# Angio associated migratory cell protein (AAMP) in Sus scrofa

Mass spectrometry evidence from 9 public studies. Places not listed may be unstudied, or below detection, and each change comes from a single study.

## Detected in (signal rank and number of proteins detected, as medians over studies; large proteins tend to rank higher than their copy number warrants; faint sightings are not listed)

- jejunum	#1300 of 3500 (1 study)
- duodenum	#2000 of 3500 (1 study)
- liver	#2700 of 5600 (1 study)
- pancreas	#3000 of 6500 (2 studies, 2600 to 3400)
- caudate nucleus	#3000 of 5100 (1 study)
- pituitary gland	#3600 of 6400 (1 study)
- pancreatic ductal organoids	#5000 of 8300 (1 study)
- anterior pituitary cells	#4500 of 6400 (1 study)

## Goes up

- 6 months vs 0 months old, small-body Lijiang pigs, in longissimus dorsi muscle of small-body Lijiang pigs: 1.6-fold (n=3)